**Phospho1 – Phosphoethanolamine/phosphocholine phosphatase in Rattus norvegicus**

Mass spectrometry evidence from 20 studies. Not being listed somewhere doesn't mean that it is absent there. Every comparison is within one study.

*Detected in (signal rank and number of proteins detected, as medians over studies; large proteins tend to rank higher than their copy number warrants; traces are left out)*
* cerebellar white matter [no. 1200 of 4900 (1 study)]
* cerebrospinal fluid [no. 580 of 990 (1 study)]
* cerebellum molecular layer [no. 1400 of 5100 (1 study)]
* left ventricle [no. 1500 of 5400 (1 study)]
* right ventricle [no. 1600 of 5300 (1 study)]
* skeletal muscle [no. 1300 of 3400 (1 study)]
* plantaris muscle [no. 740 of 1100 (1 study)]
* heart [no. 1700 of 4600 (5 studies, 1200 to 1900)]
* heart left ventricle [no. 1600 of 3400 (3 studies, 1400 to 2000)]
* right atrium [no. 2400 of 5700 (1 study)]
* left atrium [no. 2500 of 5600 (1 study)]
* spinal cord [no. 3000 of 6700 (2 studies, 2900 to 3100)]
* nucleus accumbens [no. 2600 of 4600 (1 study)]
* hippocampus [no. 4100 of 8000 (3 studies, 2400 to 4700)]
* frontal cortex [no. 3300 of 4800 (1 study)]
* testis [no. 3900 of 5600 (1 study)]

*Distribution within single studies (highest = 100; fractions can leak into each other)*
* left ventricle 100, right ventricle 91, right atrium 40, left atrium 35
* skeletal muscle 100, testis 20, lung 9

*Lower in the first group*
* neonatal rat ventricular myocytes in culture | Tbx18 transduction vs GFP transduction | 1.9× (n=5)

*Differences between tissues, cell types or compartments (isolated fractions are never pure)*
* heart tissue of rats | left atrium vs left ventricle | 2.8× lower (n=3)
* heart tissue of rats | right atrium vs right ventricle | 2.3× lower (n=3)
* Rattus norvegicus | leg muscle vs kidney | quantified only in leg muscle (n=4)